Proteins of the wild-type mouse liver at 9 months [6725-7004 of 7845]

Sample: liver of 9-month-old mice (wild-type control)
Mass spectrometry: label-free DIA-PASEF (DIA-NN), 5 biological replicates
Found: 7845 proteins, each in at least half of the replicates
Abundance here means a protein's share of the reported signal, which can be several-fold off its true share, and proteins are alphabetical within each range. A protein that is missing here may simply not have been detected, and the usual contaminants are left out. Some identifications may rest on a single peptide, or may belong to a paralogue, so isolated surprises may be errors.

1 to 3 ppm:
gene,protein name
1110065P20Rik,RIKEN cDNA 1110065P20 gene
Acsm2,"Acyl-coenzyme A synthetase ACSM2, mitochondrial"
Adcy6,Adenylate cyclase type 6
Adipor2,Adiponectin receptor protein 2
Agpat4,1-acyl-sn-glycerol-3-phosphate acyltransferase delta
Ahcyl2,Putative adenosylhomocysteinase 3
Ahr,Aryl hydrocarbon receptor
Akr1c18,Aldo-keto reductase family 1 member C18
Aktip,AKT-interacting protein
Alg1,Chitobiosyldiphosphodolichol beta-mannosyltransferase
Angptl8,Angiopoietin-like protein 8
Ankrd27,Ankyrin repeat domain-containing protein 27
Ankrd54,Ankyrin repeat domain-containing protein 54
Ap1s2,AP-1 complex subunit sigma-2
Ap3s2,AP-3 complex subunit sigma-2
Ap5b1,AP-5 complex subunit beta-1
Apba3,Amyloid-beta A4 precursor protein-binding family A member 3
Aph1a,Gamma-secretase subunit APH-1A
Apol9b,Apolipoprotein L 9b
Arf1,ADP-ribosylation factor 1
Arhgap24,Rho GTPase-activating protein 24
Arhgef40,Rho guanine nucleotide exchange factor 40
Arl15,ADP-ribosylation factor-like protein 15
Arsk,Arylsulfatase K
Asdurf,Asnsd1 upstream reading frame
Atg13,Autophagy-related protein 13
Atp2c1,Calcium-transporting ATPase type 2C member 1
Atp8b1,Phospholipid-transporting ATPase IC
Atrip,ATR-interacting protein
BC004004,cDNA sequence BC004004
Bcl3,B-cell lymphoma 3 protein homolog
Blk,Tyrosine-protein kinase Blk
Bmp1,Bone morphogenetic protein 1
C6EQG6,ASL1/Ifi205 fusion protein
C9orf72,Guanine nucleotide exchange factor C9orf72 homolog
Cadm4,Cell adhesion molecule 4
Calhm6,Calcium homeostasis modulator protein 6
Camp,Cathelicidin antimicrobial peptide
Cbll1,E3 ubiquitin-protein ligase Hakai
Ccdc137,Coiled-coil domain-containing protein 137
Ccnc,Cyclin-C
Ccnh,Cyclin-H
Ccnl1,Cyclin-L1
Ccnl2,Cyclin-L2
Cct6b,T-complex protein 1 subunit zeta-2
Cd177,CD177 antigen
Cd63,CD63 antigen
Cep170b,Centrosomal protein of 170 kDa protein B
Cfap210,Cilia- and flagella- associated protein 210
Cfap36,Cilia- and flagella-associated protein 36
Chrac1,Chromatin accessibility complex protein 1
Cib1,Calcium and integrin-binding protein 1
Clec7a,C-type lectin domain family 7 member A
Clock,Circadian locomoter output cycles protein kaput
Cmtm8,CKLF-like MARVEL transmembrane domain-containing protein 8
Cnksr3,Connector enhancer of kinase suppressor of ras 3
Cops7b,COP9 signalosome complex subunit 7b
Crtc1,CREB-regulated transcription coactivator 1
Crtc3,CREB-regulated transcription coactivator 3
Cstf2t,Cleavage stimulation factor subunit 2 tau variant
Ctdspl2,CTD small phosphatase-like protein 2
Cttnbp2,Cortactin-binding protein 2
Cuedc2,CUE domain-containing protein 2
Dalrd3,DALR anticodon-binding domain-containing protein 3
Ddx52,Probable ATP-dependent RNA helicase DDX52
Dennd5a,DENN domain-containing protein 5A
Dgat2,Diacylglycerol O-acyltransferase 2
Dhx34,Probable ATP-dependent RNA helicase DHX34
Dhx35,Probable ATP-dependent RNA helicase DHX35
Dhx57,Putative ATP-dependent RNA helicase DHX57
Dixdc1,Dixin
Dusp28,Dual specificity phosphatase 28
Dxo,Decapping and exoribonuclease protein
Dynlt3,Dynein light chain Tctex-type 3
Ear2,Eosinophil cationic protein 2
Ehmt1,Histone-lysine N-methyltransferase EHMT1
Elane,Neutrophil elastase
Enpp6,Glycerophosphocholine cholinephosphodiesterase ENPP6
F13b,Coagulation factor XIII B chain
Fam234b,Protein FAM234B
Fam3a,Protein FAM3A
Fas,Tumor necrosis factor receptor superfamily member 6
Fbxo30,F-box only protein 30
Fbxo42,F-box only protein 42
Fcf1,rRNA-processing protein FCF1 homolog
Fer,Tyrosine-protein kinase Fer
Fignl1,Fidgetin-like protein 1
Fli1,Friend leukemia integration 1 transcription factor
Fut8,"Alpha-(1,6)-fucosyltransferase"
Fzd7,Frizzled-7
Gbp1,Guanylate-binding protein 1
Gemin8,Gem-associated protein 8
Gfap,Glial fibrillary acidic protein
Gid4,Glucose-induced degradation protein 4 homolog
Glipr2,Golgi-associated plant pathogenesis-related protein 1
Golt1a,Vesicle transport protein GOT1A
Gp1bb,Platelet glycoprotein Ib beta chain
Gpbp1,Vasculin
Gpc6,Glypican-6
Gpr180,Integral membrane protein GPR180
Gtpbp2,GTP-binding protein 2
Gtpbp6,Putative GTP-binding protein 6
H2-DMb2,H2-M beta 2
H2-Q7,"H-2 class I histocompatibility antigen, Q7 alpha chain"
H2bu2,H2B.U histone 2
Hltf,Helicase-like transcription factor
Hmgn3,High mobility group nucleosome-binding domain-containing protein 3
Hspbap1,HSPB1-associated protein 1
Hycc2,Hyccin 2
Ifi27l2b,Interferon alpha-inducible protein 27-like protein 2B
Ifnar2,Interferon alpha/beta receptor 2
Ighg,Ighg protein
Ighv1-81,Immunoglobulin heavy variable 1-81
Ighv3-5,Immunoglobulin heavy variable 3-5
Igkv4-55,Immunoglobulin kappa variable 4-55
Il4i1,L-amino-acid oxidase
Inhbc,Inhibin beta C chain
Irs2,Insulin receptor substrate 2
Jmjd8,JmjC domain-containing protein 8
Khdc4,KH homology domain-containing protein 4
Kif3a,Kinesin-like protein KIF3A
Klhl22,Kelch-like protein 22
Kmt2c,Histone-lysine N-methyltransferase 2C
Kptn,KICSTOR complex protein kaptin
Krit1,Krev interaction trapped protein 1
Lad1,Ladinin-1
Leng8,Leukocyte receptor cluster member 8 homolog
Loxl4,Lysyl oxidase homolog 4
Lratd2,LRAT domain containing 1
Lrrc8d,Volume-regulated anion channel subunit LRRC8D
Mad2l1bp,MAD2L1-binding protein
Mak16,Protein MAK16 homolog
Malt1,Mucosa-associated lymphoid tissue lymphoma translocation protein 1 homolog
Map4k4,Mitogen-activated protein kinase kinase kinase kinase 4
Mapkap1,Target of rapamycin complex 2 subunit MAPKAP1
Med16,Mediator of RNA polymerase II transcription subunit 16
Med27,Mediator of RNA polymerase II transcription subunit 27
Med30,Mediator of RNA polymerase II transcription subunit 30
Med4,Mediator of RNA polymerase II transcription subunit 4
Mettl15,12S rRNA N(4)-cytidine methyltransferase METTL15
Mfsd1,Lysosomal dipeptide transporter MFSD1
Mgrn1,E3 ubiquitin-protein ligase MGRN1
Mlh1,DNA mismatch repair protein Mlh1
Mrfap1,MORF4 family-associated protein 1
Msh5,MutS protein homolog 5
Mst1,Hepatocyte growth factor-like protein
Mxra8,Matrix remodeling-associated protein 8
Myo7a,Unconventional myosin-VIIa
Myzap,Myocardial zonula adherens protein
Naa80,N-alpha-acetyltransferase 80
Nav1,Neuron navigator 1
Ncapg2,Condensin-2 complex subunit G2
Nek6,Serine/threonine-protein kinase Nek6
Nfatc1,"Nuclear factor of activated T-cells, cytoplasmic 1"
Nfkbia,NF-kappa-B inhibitor alpha
Nfkbib,NF-kappa-B inhibitor beta
Ngrn,Neugrin
Nle1,Notchless protein homolog 1
Nme6,Nucleoside diphosphate kinase 6
Nol9,Polynucleotide 5'-hydroxyl-kinase NOL9
Nr1h4,Bile acid receptor
Nsmaf,Protein FAN
Nt5m,"5'(3')-deoxyribonucleotidase, mitochondrial"
Or4a80,Olfactory receptor
Orc5,Origin recognition complex subunit 5
Osgepl1,"tRNA N6-adenosine threonylcarbamoyltransferase, mitochondrial"
Otud5,OTU domain-containing protein 5
Patl1,Protein PAT1 homolog 1
Pcdh12,Protocadherin-12
Pde4a,"3',5'-cyclic-AMP phosphodiesterase 4A"
Pde4c,"3',5'-cyclic-AMP phosphodiesterase 4C"
Pet117,"Protein PET117 homolog, mitochondrial"
Pex2,Peroxisome biogenesis factor 2
Pfn2,Profilin-2
Phactr2,Phosphatase and actin regulator
Phf10,PHD finger protein 10
Pigo,"GPI ethanolamine phosphate transferase 3, catalytic subunit"
Pigq,Phosphatidylinositol N-acetylglucosaminyltransferase subunit Q
Pja2,E3 ubiquitin-protein ligase Praja-2
Pla2g4c,Cytosolic phospholipase A2 gamma
Plekha2,Pleckstrin homology domain-containing family A member 2
Plekhm1,Pleckstrin homology domain-containing family M member 1
Plekhm2,Pleckstrin homology domain-containing family M member 2
Plxnc1,Plexin-C1
Pnp2,Purine nucleoside phosphorylase
Polg,DNA polymerase subunit gamma-1
Ppm1h,Protein phosphatase 1H
Ppp2r5b,Serine/threonine-protein phosphatase 2A 56 kDa regulatory subunit beta isoform
Prlr,Prolactin receptor
Proz,Vitamin K-dependent protein Z
Prpf40b,Pre-mRNA-processing factor 40 homolog B
Q8C5B4,Alpha-amylase
Q9CWB7,Glutaredoxin-like protein C5orf63 homolog
R3hcc1,R3H and coiled-coil domain-containing protein 1
Rab23,Ras-related protein Rab-23
Rad17,Cell cycle checkpoint protein RAD17
Rapgef2,Rap guanine nucleotide exchange factor 2
Rcbtb1,RCC1 and BTB domain-containing protein 1
Rgl2,Ral guanine nucleotide dissociation stimulator-like 2
Rhbdd2,Rhomboid domain-containing protein 2
Ripk2,Receptor-interacting serine/threonine-protein kinase 2
Rnf11,RING finger protein 11
Rnf121,E3 ubiquitin ligase Rnf121
Rnf135,E3 ubiquitin-protein ligase RNF135
Rnf141,RING finger protein 141
RO60,RNA-binding protein Ro60
Rpusd2,Pseudouridylate synthase RPUSD2
Rrp36,Ribosomal RNA processing protein 36 homolog
Rrp8,Ribosomal RNA-processing protein 8
Sbf2,Myotubularin-related protein 13
Secisbp2,Selenocysteine insertion sequence-binding protein 2
Selenoi,Ethanolaminephosphotransferase 1
Sema4a,Semaphorin-4A
Septin12,Septin-9
Setd6,N-lysine methyltransferase SETD6
Setd7,Histone-lysine N-methyltransferase SETD7
Setx,Probable helicase senataxin
Sh3bgr,SH3 domain-binding glutamic acid-rich protein
Shb,SH2 domain-containing adapter protein B
Slc10a5,Sodium/bile acid cotransporter 5
Slc1a4,Neutral amino acid transporter A
Slc29a3,Equilibrative nucleoside transporter 3
Slc35d2,Nucleotide sugar transporter SLC35D2
Slc35f6,Solute carrier family 35 member F6
Slc38a7,Sodium-coupled neutral amino acid transporter 7
Slc7a5,Large neutral amino acids transporter small subunit 1
Slc7a8,Large neutral amino acids transporter small subunit 2
Slc9a8,Sodium/hydrogen exchanger 8
Smarcal1,SWI/SNF-related matrix-associated actin-dependent regulator of chromatin subfamily A-like protein 1
Smcr8,Guanine nucleotide exchange protein SMCR8
Snip1,Smad nuclear-interacting protein 1
Stard13,StAR-related lipid transfer protein 13
Surf2,Surfeit locus protein 2
Sytl2,Synaptotagmin-like protein 2
Tbc1d20,TBC1 domain family member 20
Tchh,Trichohyalin
Tdp1,Tyrosyl-DNA phosphodiesterase 1
Tdp2,Tyrosyl-DNA phosphodiesterase 2
Tdrkh,Tudor and KH domain-containing protein
Tec,Tyrosine-protein kinase Tec
Tent4b,Terminal nucleotidyltransferase 4B
Tia1,Cytotoxic granule associated RNA binding protein TIA1
Tmem129,E3 ubiquitin-protein ligase TM129
Tmem209,Transmembrane protein 209
Tmem35b,Transmembrane protein 35B
Tmub1,Transmembrane and ubiquitin-like domain-containing protein 1
Tpst2,Protein-tyrosine sulfotransferase 2
Trim11,E3 ubiquitin-protein ligase TRIM11
Trip6,Thyroid receptor-interacting protein 6
Trub2,"Pseudouridylate synthase TRUB2, mitochondrial"
Tsc22d2,TSC22 domain family protein 2
Tsc22d3,TSC22 domain family protein 3
Ttc32,Tetratricopeptide repeat protein 32
Ttc5,Tetratricopeptide repeat protein 5
Tti2,TELO2-interacting protein 2
Tut1,Speckle targeted PIP5K1A-regulated poly(A) polymerase
Twnk,Twinkle mtDNA helicase
Twsg1,Twisted gastrulation protein homolog 1
Ufsp1,Ufm1-specific protease 1
Ugt1a10,UDP-glucuronosyltransferase
Usp2,Ubiquitin carboxyl-terminal hydrolase 2
Usp45,Ubiquitin carboxyl-terminal hydrolase 45
Vamp4,Vesicle-associated membrane protein 4
Vezf1,Vascular endothelial zinc finger 1
Vps37c,Vacuolar protein sorting-associated protein 37C
Vps54,Vacuolar protein sorting-associated protein 54
Vps72,Vacuolar protein sorting-associated protein 72 homolog
Wdr83,WD repeat domain-containing protein 83
Wipf3,WAS/WASL-interacting protein family member 3
Wls,Protein wntless homolog
Wnk2,Serine/threonine-protein kinase WNK2
Wwp2,NEDD4-like E3 ubiquitin-protein ligase WWP2
Yju2,Splicing factor YJU2
Zc3h7a,Zinc finger CCCH type containing 7 A
Zdhhc20,Palmitoyltransferase ZDHHC20
Zfp871,Zinc finger protein 871
Zgpat,Zinc finger CCCH-type with G patch domain-containing protein
Znf385a,Zinc finger protein 385A
Znhit2,Zinc finger HIT domain-containing protein 2
Zscan26,Zinc finger and SCAN domain-containing protein 26